# Arabidopsis thaliana At2g02050 (NADH dehydrogenase [ubiquinone] 1 beta subcomplex subunit 7) [Q9SKC9]

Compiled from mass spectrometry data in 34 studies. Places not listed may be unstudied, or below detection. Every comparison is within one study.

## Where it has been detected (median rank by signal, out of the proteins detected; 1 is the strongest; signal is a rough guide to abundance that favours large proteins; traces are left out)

* leaf trichomes: rank 470 of 940 (1 study)
* cultured cells: rank 1000 of 3500 (3 studies, 640 to 1300)
* dry seed: rank 1000 of 2800 (1 study)
* whole plant: rank 1600 of 4900 (3 studies, 1000 to 2700)
* seedling: rank 1600 of 4300 (11 studies, middle half 1300 to 2200)
* leaf epidermis (Arabidopsis thaliana with Fusarium graminearum): rank 1700 of 3600 (1 study)
* leaf: rank 1600 of 3000 (5 studies, 770 to 1700)
* seed: rank 3100 of 7800 (1 study)
* leaf epidermis: rank 2200 of 3700 (1 study)
* cell suspension culture: rank 2500 of 4800 (1 study)
* root: rank 3200 of 6200 (4 studies, 1900 to 5100)

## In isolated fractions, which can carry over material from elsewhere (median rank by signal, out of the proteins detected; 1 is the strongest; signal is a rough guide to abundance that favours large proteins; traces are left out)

* root, plasma membrane: rank 300 of 4800 (1 study)
* leaf, thylakoid membranes: rank 310 of 2000 (1 study)
* chloroplasts: rank 430 of 3700 (1 study)
* leaf, membranes: rank 510 of 2600 (1 study)

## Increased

* lincomycin vs untreated, in Col-0 [6-day-old Arabidopsis thaliana Col-0 seedlings]: 1.9x (n=3)

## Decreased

* 150 mM NaCl (24 h) vs control medium [roots of 21-day-old Arabidopsis thaliana Col-0 seedlings]: 1.6x (n=3)
* lon1-1 mutant vs wild type Col-0 [8-day-old dark-grown seedlings of Arabidopsis thaliana]: 1.8x (n=3)
* light-grown vs dark-grown [Arabidopsis thaliana cell suspension cultures]: 1.5x (n=4)